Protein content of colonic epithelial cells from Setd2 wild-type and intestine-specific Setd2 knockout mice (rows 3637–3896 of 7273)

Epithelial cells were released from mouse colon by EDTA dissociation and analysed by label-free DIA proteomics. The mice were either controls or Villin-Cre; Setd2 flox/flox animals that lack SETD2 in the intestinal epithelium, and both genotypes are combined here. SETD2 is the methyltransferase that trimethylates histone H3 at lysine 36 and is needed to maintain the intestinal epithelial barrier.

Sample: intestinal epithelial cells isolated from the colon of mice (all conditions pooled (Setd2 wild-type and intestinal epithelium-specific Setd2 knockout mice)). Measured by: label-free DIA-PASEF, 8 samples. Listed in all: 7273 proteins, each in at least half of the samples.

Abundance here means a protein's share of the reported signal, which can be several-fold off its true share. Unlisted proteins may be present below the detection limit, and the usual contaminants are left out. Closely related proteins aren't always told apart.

rank	gene	description	share (ppm)
3637	Ube2b	Ubiquitin-conjugating enzyme E2 B	23
3638	Ppwd1	Peptidylprolyl isomerase domain and WD repeat-containing protein 1	23
3639	Bcl10	B-cell lymphoma/leukemia 10	23
3640	Slc17a9	Voltage-gated purine nucleotide uniporter SLC17A9	23
3641	Nudt5	ADP-sugar pyrophosphatase	23
3642	Dhrs3	Short-chain dehydrogenase/reductase 3	23
3643	Vps54	Vacuolar protein sorting-associated protein 54	23
3644	Edem3	ER degradation-enhancing alpha-mannosidase-like protein 3	23
3645	Nudt16	U8 snoRNA-decapping enzyme	23
3646	Mrpl34	Large ribosomal subunit protein bL34m	23
3647	Ppp2r5d	Serine/threonine-protein phosphatase 2A 56 kDa regulatory subunit	23
3648	Oga	Protein O-GlcNAcase	23
3649	Tmcc3	Transmembrane and coiled-coil domain protein 3	23
3650	Ube2h	Ubiquitin-conjugating enzyme E2 H	23
3651	Wdr33	pre-mRNA 3' end processing protein WDR33	23
3652	Zzef1	Zinc finger ZZ-type and EF-hand domain-containing protein 1	23
3653	Tmbim6	Bax inhibitor 1	23
3654	Stx6	Syntaxin-6	23
3655	Ranbp3	Ran-binding protein 3	23
3656	Ptgis	Prostacyclin synthase	23
3657	Hook1	Protein Hook homolog 1	23
3658	Khdrbs3	KH domain-containing, RNA-binding, signal transduction-associated protein 3	23
3659	Gtf3c5	General transcription factor 3C polypeptide 5	23
3660	Rbm27	RNA-binding protein 27	23
3661	Tcaf2	TRPM8 channel-associated factor 2	23
3662	Sdhaf2	Succinate dehydrogenase assembly factor 2, mitochondrial	23
3663	Limk2	LIM domain kinase 2	23
3664	Ccdc90b	Coiled-coil domain-containing protein 90B, mitochondrial	23
3665	Psme3ip1	PSME3-interacting protein	23
3666	Nmral1	NmrA-like family domain-containing protein 1	23
3667	Pfkfb2	6-phosphofructo-2-kinase/fructose-2,6-bisphosphatase 2	23
3668	Vamp7	Vesicle-associated membrane protein 7	23
3669	Ncbp3	Nuclear cap-binding protein subunit 3	23
3670	Ptcd2	Pentatricopeptide repeat-containing protein 2, mitochondrial	23
3671	Mtfp1	Mitochondrial fission process protein 1	23
3672	Uba6	Ubiquitin-like modifier-activating enzyme 6	22
3673	Pdp2	[Pyruvate dehydrogenase [acetyl-transferring]]-phosphatase 2, mitochondrial	22
3674	Rbm5	RNA-binding protein 5	22
3675	Wwp2	NEDD4-like E3 ubiquitin-protein ligase WWP2	22
3676	Prg2	Bone marrow proteoglycan	22
3677	Edf1	Endothelial differentiation-related factor 1	22
3678	Ankrd17	Ankyrin repeat domain-containing protein 17	22
3679	Pold1	DNA polymerase delta catalytic subunit	22
3680	Pigg	Phosphatidylinositol glycan anchor biosynthesis, class G	22
3681	Elf1	ETS-related transcription factor Elf-1	22
3682	Rpa1	Replication protein A 70 kDa DNA-binding subunit	22
3683	Rnf114	E3 ubiquitin-protein ligase RNF114	22
3684	Slc35f6	Solute carrier family 35 member F6	22
3685	Camk1d	Calcium/calmodulin-dependent protein kinase type 1D	22
3686	Usp47	Ubiquitin carboxyl-terminal hydrolase 47	22
3687	Fhod1	FH1/FH2 domain-containing protein 1	22
3688	Rdh9	Cis-retinol/androgen dehydrogenase type 3	22
3689	Ublcp1	Ubiquitin-like domain-containing CTD phosphatase 1	22
3690	Cyrib	CYFIP-related Rac1 interactor B	22
3691	Grb7	Growth factor receptor-bound protein 7	22
3692	Stag2	Cohesin subunit SA-2	22
3693	Tmem65	Transmembrane protein 65	22
3694	Ppp4c	Serine/threonine-protein phosphatase 4 catalytic subunit	22
3695	Gatb	Glutamyl-tRNA(Gln) amidotransferase subunit B, mitochondrial	22
3696	Rsl24d1	Probable ribosome biogenesis protein RLP24	22
3697	Sft2d1	Vesicle transport protein SFT2A	22
3698	Q9CYI0	Protein Njmu-R1	22
3699	Aak1	AP2-associated protein kinase 1	22
3700	H2-Ab1	H-2 class II histocompatibility antigen, A-D beta chain	22
3701	Qsox2	Sulfhydryl oxidase 2	22
3702	Exosc5	Exosome complex component RRP46	22
3703	Efl1	Elongation factor-like GTPase 1	22
3704	Dhx16	Pre-mRNA-splicing factor ATP-dependent RNA helicase DHX16	22
3705	Slco2a1	Solute carrier organic anion transporter family member 2A1	22
3706	Fam114a1	Protein Noxp20	22
3707	Rfc5	Replication factor C subunit 5	22
3708	Rnaseh2b	Ribonuclease H2 subunit B	22
3709	Rce1	CAAX prenyl protease 2	22
3710	H2-Q4	Histocompatibility 2, Q region locus 4	22
3711	Nubp1	Cytosolic Fe-S cluster assembly factor NUBP1	22
3712	Nr2c2	Nuclear receptor subfamily 2 group C member 2	22
3713	Akap13	A-kinase anchor protein 13	22
3714	Rab43	Ras-related protein Rab-43	22
3715	Baiap2l2	BAR/IMD domain-containing adapter protein 2-like 2	22
3716	Stim2	Stromal interaction molecule 2	22
3717	Dip2a	Disco-interacting protein 2 homolog A	22
3718	Senp3	Sentrin-specific protease 3	22
3719	Nhlrc2	NHL repeat-containing protein 2	22
3720	Rbm42	RNA-binding protein 42	22
3721	Nrm	Nurim	22
3722	Samd9l	Sterile alpha motif domain-containing protein 9-like	22
3723	Npc1	NPC intracellular cholesterol transporter 1	22
3724	Foxa1	Hepatocyte nuclear factor 3-alpha	22
3725	Mre11	Double-strand break repair protein MRE11	22
3726	Ighv10-1	Immunoglobulin heavy variable 10-1	22
3727	Dis3	Exosome complex exonuclease RRP44	22
3728	Abca3	Phospholipid-transporting ATPase ABCA3	22
3729	Uprt	Uracil phosphoribosyltransferase homolog	22
3730	Bckdhb	2-oxoisovalerate dehydrogenase subunit beta, mitochondrial	22
3731	Hint3	Adenosine 5'-monophosphoramidase HINT3	22
3732	Mov10	Putative helicase MOV-10	22
3733	Hgfac	Hepatocyte growth factor activator serine protease	22
3734	Eif2b4	Translation initiation factor eIF2B subunit delta	22
3735	Sh3glb2	Endophilin-B2	22
3736	Ighv7-1	Immunoglobulin heavy variable 7-1	22
3737	Il10rb	Interleukin-10 receptor subunit beta	22
3738	Uckl1	Uridine-cytidine kinase-like 1	22
3739	Imp4	U3 small nucleolar ribonucleoprotein protein IMP4	22
3740	Sepsecs	O-phosphoseryl-tRNA(Sec) selenium transferase	22
3741	FRRS1	Ferric-chelate reductase 1	22
3742	Slc1a4	Neutral amino acid transporter A	22
3743	Dcp1a	mRNA-decapping enzyme 1A	22
3744	Fgg	Fibrinogen gamma chain	22
3745	Ggcx	Vitamin K-dependent gamma-carboxylase	22
3746	Ca13	Carbonic anhydrase 13	22
3747	Gtf3c4	General transcription factor 3C polypeptide 4	22
3748	Cracdl	Capping protein inhibiting regulator of actin like	22
3749	Snf8	Vacuolar-sorting protein SNF8	22
3750	Ivns1abp	Influenza virus NS1A-binding protein homolog	22
3751	Nfia	Nuclear factor 1 A-type	22
3752	Zc3h14	Zinc finger CCCH domain-containing protein 14	22
3753	Ppp4r2	Serine/threonine-protein phosphatase 4 regulatory subunit 2	22
3754	Man1b1	Endoplasmic reticulum mannosyl-oligosaccharide 1,2-alpha-mannosidase	22
3755	Vrk3	Serine/threonine-protein kinase VRK3	22
3756	Trappc8	Trafficking protein particle complex 8	22
3757	Adprh	ADP-ribosylhydrolase ARH1	22
3758	Pin4	Peptidyl-prolyl cis-trans isomerase NIMA-interacting 4	22
3759	Elac2	Zinc phosphodiesterase ELAC protein 2	22
3760	Plekhb2	Pleckstrin homology domain-containing family B member 2	22
3761	Lamtor3	Ragulator complex protein LAMTOR3	22
3762	Nol9	Polynucleotide 5'-hydroxyl-kinase NOL9	22
3763	Herc4	Probable E3 ubiquitin-protein ligase HERC4	22
3764	Wapl	Wings apart-like protein homolog	22
3765	Osgep	tRNA N6-adenosine threonylcarbamoyltransferase	22
3766	Slc20a1	Sodium-dependent phosphate transporter 1	21
3767	Ankrd28	Serine/threonine-protein phosphatase 6 regulatory ankyrin repeat subunit A	21
3768	Stag1	Cohesin subunit SA-1	21
3769	Cul2	Cullin-2	21
3770	Tsc22d1	TSC22 domain family protein 1	21
3771	Mmab	Corrinoid adenosyltransferase MMAB	21
3772	Ccdc127	Coiled-coil domain-containing protein 127	21
3773	Pbld2	Phenazine biosynthesis-like domain-containing protein 2	21
3774	Exosc1	Exosome complex component CSL4	21
3775	Mak16	Protein MAK16 homolog	21
3776	Mlkl	Mixed lineage kinase domain-like protein	21
3777	Eef1e1	Eukaryotic translation elongation factor 1 epsilon-1	21
3778	Fcgrt	IgG receptor FcRn large subunit p51	21
3779	P01878	Ig alpha chain C region	21
3780	Dnajc5	DnaJ homolog subfamily C member 5	21
3781	Trappc5	Trafficking protein particle complex subunit 5	21
3782	Spats2l	SPATS2-like protein	21
3783	Igbp1	Immunoglobulin-binding protein 1	21
3784	Ahctf1	Protein ELYS	21
3785	Phldb1	Pleckstrin homology-like domain family B member 1	21
3786	Patj	InaD-like protein	21
3787	Ado	2-aminoethanethiol dioxygenase	21
3788	Ptprh	Receptor-type tyrosine-protein phosphatase H	21
3789	Cul3	Cullin-3	21
3790	Lsg1	Large subunit GTPase 1 homolog	21
3791	Rnf185	E3 ubiquitin-protein ligase RNF185	21
3792	Usp19	Ubiquitin carboxyl-terminal hydrolase 19	21
3793	Ebag9	Receptor-binding cancer antigen expressed on SiSo cells	21
3794	Adam9	Disintegrin and metalloproteinase domain-containing protein 9	21
3795	Oxr1	Oxidation resistance protein 1	21
3796	Cracd	Capping protein-inhibiting regulator of actin dynamics	21
3797	Arhgef10l	Rho guanine nucleotide exchange factor 10-like protein	21
3798	Rragc	Ras-related GTP-binding protein C	21
3799	Wdr77	Methylosome protein WDR77	21
3800	Unc45a	Protein unc-45 homolog A	21
3801	Cdc73	Parafibromin	21
3802	Mtfr1l	Mitochondrial fission regulator 1-like	21
3803	Lpcat2	Lysophosphatidylcholine acyltransferase 2	21
3804	H2bc21/H2bc26/H2bu2	Histone H2B type 2-E	21
3805	Snap29	Synaptosomal-associated protein 29	21
3806	Scap	Sterol regulatory element-binding protein cleavage-activating protein	21
3807	Afg2a	ATPase family gene 2 protein homolog A	21
3808	Helz2	3'-5' exoribonuclease HELZ2	21
3809	Ints9	Integrator complex subunit 9	21
3810	Tbc1d20	TBC1 domain family member 20	21
3811	Ap1m1	AP-1 complex subunit mu-1	21
3812	Cul1	Cullin-1	21
3813	Ogfod3	2-oxoglutarate and iron-dependent oxygenase domain-containing protein 3	21
3814	Nudt2	Bis(5'-nucleosyl)-tetraphosphatase [asymmetrical]	21
3815	Ddc	Aromatic-L-amino-acid decarboxylase	21
3816	Tbc1d23	TBC1 domain family member 23	21
3817	Smap1	Stromal membrane-associated protein 1	21
3818	Cnot6l	CCR4-NOT transcription complex subunit 6-like	21
3819	Selenoo	Protein adenylyltransferase SelO, mitochondrial	21
3820	Syf2	Pre-mRNA-splicing factor SYF2	21
3821	Polr2g	DNA-directed RNA polymerase II subunit RPB7	21
3822	Ralgapa2	Ral GTPase-activating protein subunit alpha-2	21
3823	Ldhd	Probable D-lactate dehydrogenase, mitochondrial	21
3824	Lgals1	Galectin-1	21
3825	Tmem260	Protein O-mannosyl-transferase TMEM260	21
3826	Smtn	Smoothelin	21
3827	Esrra	Steroid hormone receptor ERR1	21
3828	Cnot9	CCR4-NOT transcription complex subunit 9	21
3829	Srek1	Splicing regulatory glutamine/lysine-rich protein 1	21
3830	Nudt8	Mitochondrial coenzyme A diphosphatase NUDT8	21
3831	Ints6	Integrator complex subunit 6	21
3832	Nop16	Nucleolar protein 16	21
3833	Rfc1	Replication factor C subunit 1	21
3834	Cryz	Quinone oxidoreductase	21
3835	Exosc4	Exosome complex component RRP41	21
3836	Gsk3a	Glycogen synthase kinase-3 alpha	21
3837	Ash2l	Set1/Ash2 histone methyltransferase complex subunit ASH2	21
3838	Slc6a6	Sodium- and chloride-dependent taurine transporter	21
3839	Entpd2	Ectonucleoside triphosphate diphosphohydrolase 2	21
3840	Ipo9	Importin-9	21
3841	Lemd3	Inner nuclear membrane protein Man1	21
3842	Itpk1	Inositol-tetrakisphosphate 1-kinase	21
3843	Rigi	Antiviral innate immune response receptor RIG-I	21
3844	Bzw2	eIF5-mimic protein 1	21
3845	Ftsj3	pre-rRNA 2'-O-ribose RNA methyltransferase FTSJ3	21
3846	Golm2	Protein GOLM2	21
3847	Ankmy2	Ankyrin repeat and MYND domain-containing protein 2	21
3848	Paxbp1	PAX3- and PAX7-binding protein 1	21
3849	Trappc2b	Trafficking protein particle complex 2B	21
3850	Tmem223	Transmembrane protein 223	21
3851	Arrb1	Beta-arrestin-1	21
3852	Igkv13-84	Immunoglobulin kappa chain variable 13-84	21
3853	Mettl15	12S rRNA N(4)-cytidine methyltransferase METTL15	21
3854	Zmiz1	Zinc finger MIZ domain-containing protein 1	21
3855	Syk	Tyrosine-protein kinase SYK	21
3856	Vps26c	Vacuolar protein sorting-associated protein 26C	21
3857	Lrch4	Leucine-rich repeat and calponin homology domain-containing protein 4	21
3858	Mapre2	Microtubule-associated protein RP/EB family member 2	21
3859	Hspbp1	Hsp70-binding protein 1	21
3860	Abcc10	ATP-binding cassette sub-family C member 10	21
3861	Mfap4	Microfibril-associated glycoprotein 4	21
3862	Vps39	Vam6/Vps39-like protein	21
3863	Slc9a1	Sodium/hydrogen exchanger 1	21
3864	Rrp8	Ribosomal RNA-processing protein 8	20
3865	Ngly1	Peptide-N(4)-(N-acetyl-beta-glucosaminyl)asparagine amidase	20
3866	Fgd4	FYVE, RhoGEF and PH domain-containing protein 4	20
3867	Hells	Lymphocyte-specific helicase	20
3868	Ddx47	Probable ATP-dependent RNA helicase DDX47	20
3869	Ptpra	Receptor-type tyrosine-protein phosphatase alpha	20
3870	Araf	Serine/threonine-protein kinase A-Raf	20
3871	Ensa	Alpha-endosulfine	20
3872	Nelfa	Negative elongation factor A	20
3873	Timm10b	Mitochondrial import inner membrane translocase subunit Tim10 B	20
3874	Rrp1	Ribosomal RNA processing protein 1 homolog A	20
3875	Slc16a3	Monocarboxylate transporter 4	20
3876	Bola3	BolA-like protein 3	20
3877	Sdcbp	Syntenin-1	20
3878	Lcn2	Neutrophil gelatinase-associated lipocalin	20
3879	Wls	Protein wntless homolog	20
3880	Lmtk2	Serine/threonine-protein kinase LMTK2	20
3881	Pelo	Protein pelota homolog	20
3882	Mettl9	Protein-L-histidine N-pros-methyltransferase	20
3883	Zyx	Zyxin	20
3884	Sec61g	Protein transport protein Sec61 subunit gamma	20
3885	Gtpbp8	GTP-binding protein 8	20
3886	Col18a1	Collagen alpha-1(XVIII) chain	20
3887	Strip1	Striatin-interacting protein 1	20
3888	Drap1	Dr1-associated corepressor	20
3889	Slc66a2	Solute carrier family 66 member 2	20
3890	Mtpap	Poly(A) RNA polymerase, mitochondrial	20
3891	Vmp1	Vacuole membrane protein 1	20
3892	Oma1	Metalloendopeptidase OMA1, mitochondrial	20
3893	Pum3	Pumilio homolog 3	20
3894	Dnajc16	DnaJ homolog subfamily C member 16	20
3895	Ece1	Endothelin-converting enzyme 1	20
3896	Ddx60	DExD/H box helicase 60	20